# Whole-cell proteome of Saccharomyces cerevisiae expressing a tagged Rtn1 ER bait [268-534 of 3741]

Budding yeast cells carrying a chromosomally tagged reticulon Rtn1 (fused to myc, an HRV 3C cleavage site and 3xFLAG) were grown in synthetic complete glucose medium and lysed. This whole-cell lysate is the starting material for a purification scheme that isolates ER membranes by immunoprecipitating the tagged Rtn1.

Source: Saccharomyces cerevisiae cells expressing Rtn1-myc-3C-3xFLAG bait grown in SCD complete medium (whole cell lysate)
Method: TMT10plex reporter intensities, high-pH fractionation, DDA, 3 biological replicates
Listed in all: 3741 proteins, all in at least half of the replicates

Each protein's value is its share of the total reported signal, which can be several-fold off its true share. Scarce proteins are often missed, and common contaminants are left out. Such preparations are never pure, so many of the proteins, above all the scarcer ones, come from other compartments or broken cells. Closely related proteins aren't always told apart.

gene	amount (%)
NAT1	0.082
MTC1	0.082
SEC26	0.082
MET5	0.081
ILV2	0.081
WTM1	0.081
VIP1	0.081
RPS25B	0.081
LAT1	0.081
RPB2	0.081
MIS1	0.08
ZPR1	0.079
RPL43A	0.079
RCK2	0.079
ACO2	0.079
HIS7	0.078
YRA1	0.078
SCL1	0.078
RPO31	0.078
LSC2	0.077
VMA10	0.077
RPN9	0.077
GND1	0.077
TIF4632	0.077
RVB2	0.077
ARO3	0.077
GVP36	0.076
GLO3	0.076
YMR027W	0.076
TRP2	0.076
NOP1	0.075
SRP54	0.075
PIM1	0.075
TRP3	0.075
DBP2	0.075
QCR2	0.075
CCT3	0.075
EGD2	0.075
AIP1	0.075
RPA135	0.074
CRM1	0.074
RPS2	0.074
PAT1	0.073
BRO1	0.073
CPR1	0.073
RPT3	0.073
MTR4	0.073
GLR1	0.073
HEK2	0.073
SUI3	0.073
SPA2	0.073
COP1	0.073
HSP26	0.072
NOP56	0.072
SRP1	0.072
RPN3	0.072
PRE9	0.072
UBP6	0.072
VMA13	0.072
RPN6	0.072
SSA1	0.072
LSP1	0.071
PUP1	0.071
SSE2	0.071
CIT1	0.071
RPT1	0.071
UTP22	0.071
NOP7	0.07
PUS1	0.07
NPL3	0.07
PDA1	0.07
SSD1	0.07
SEC27	0.069
ALD5	0.069
ARA1	0.069
ERG20	0.069
THR1	0.069
PIL1	0.069
SEC16	0.069
RAS2	0.069
BEM2	0.069
CDC37	0.068
EGD1	0.068
CCT4	0.068
FAA4	0.068
POL30	0.068
NCL1	0.068
STH1	0.067
CDC3	0.067
MET3	0.067
SSA4	0.067
POR1	0.067
AIM9	0.067
GPD1	0.067
MYO2	0.067
ILV5	0.066
YFR016C	0.066
RPT4	0.066
DEF1	0.066
ASN1	0.066
HSP82	0.066
RPT2	0.066
KGD1	0.066
RPN11	0.066
COF1	0.065
RPL11A	0.065
CTR9	0.065
MRD1	0.065
CUB1	0.065
RPL30	0.065
HSP10	0.065
NMA111	0.065
TPS3	0.064
RSC8	0.064
ATP5	0.064
LHP1	0.064
URA5	0.064
PDR5	0.064
TPM2	0.064
PET9	0.064
AAT2	0.064
HSP78	0.063
ARO9	0.063
NSP1	0.063
HTA1	0.063
PRP43	0.062
LYS9	0.062
LSC1	0.062
RKI1	0.062
FPR1	0.062
RPS11A	0.062
SRO9	0.061
MIA40	0.061
ARG7	0.061
ACB1	0.061
NDE1	0.061
TIF11	0.061
PUP2	0.061
PRS5	0.061
TPD3	0.061
ERG6	0.061
MLP2	0.06
CRN1	0.06
PNC1	0.06
GIN4	0.06
FAA1	0.06
SPE3	0.06
RPN5	0.06
ABP140	0.06
BCY1	0.06
DCP2	0.06
RQC2	0.06
BBC1	0.06
ECM33	0.059
NOP58	0.059
ARX1	0.059
RPT5	0.059
INP53	0.059
SEC21	0.058
SOF1	0.058
NUP159	0.058
DPH5	0.058
SFM1	0.058
MAK21	0.058
MDH3	0.058
CCP1	0.058
HEM1	0.058
HOM3	0.058
DYS1	0.058
TIF5	0.058
CHD1	0.058
RET2	0.058
BMH1	0.057
IKI3	0.057
RPS28B	0.057
GPP2	0.057
PRB1	0.057
TOM1	0.057
HYP2	0.056
MET22	0.056
SHB17	0.056
ISW1	0.056
UTP10	0.056
SEC18	0.056
SEG1	0.056
CAM1	0.055
TRM1	0.055
SEC14	0.055
GGA2	0.055
RPL16A	0.055
LSG1	0.055
DRS1	0.055
SHP1	0.055
KRE33	0.055
GUK1	0.055
MMF1	0.054
YPR1	0.054
GAS1	0.054
PRE8	0.054
SIN3	0.054
RNA1	0.054
SEC65	0.054
ECM29	0.054
YCP4	0.053
MDM38	0.053
CDC25	0.053
SCD6	0.053
YNL134C	0.053
LAP3	0.053
GBP2	0.053
CAP1	0.053
SIS1	0.052
STO1	0.052
NOP4	0.052
URA4	0.052
MGE1	0.052
PRE7	0.052
TDH3	0.052
ESS1	0.052
CIC1	0.052
CPR3	0.052
MLC1	0.052
CBF5	0.052
NOP12	0.051
SRP72	0.051
TAN1	0.051
GIS2	0.051
YDJ1	0.051
HAS1	0.051
RSP5	0.051
DNM1	0.051
TRR1	0.051
RPS10B	0.051
KES1	0.051
MYO1	0.051
PWP1	0.05
YMR099C	0.05
INO1	0.05
HYR1	0.05
PYC2	0.05
PNO1	0.05
DHH1	0.05
RRP12	0.05
NIC96	0.05
LYS4	0.05
PGM1	0.05
AAP1	0.049
RNR2	0.049
PRE4	0.049
CLC1	0.049
BRE1	0.049
GSH2	0.049
SMC1	0.049
CKA1	0.049
TFG1	0.049
TDH2	0.049
EMW1	0.049
UBC1	0.049
PUT2	0.048
ENT3	0.048
SMC3	0.048
PEP1	0.048
EBP2	0.048
HIS1	0.048
UBP2	0.048
QRI1	0.048
ATP3	0.048